Neurospora crassa cox-2, Cytochrome c oxidase subunit 2 [P00411]

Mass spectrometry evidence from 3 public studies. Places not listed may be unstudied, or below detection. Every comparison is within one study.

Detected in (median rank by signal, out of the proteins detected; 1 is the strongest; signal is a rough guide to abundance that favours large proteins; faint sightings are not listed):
• cultured cells: rank 490 of 3200 (2 studies, 260 to 720)
• conidia: rank 1000 of 3600 (1 study)
• mycelium: rank 1200 of 3600 (1 study)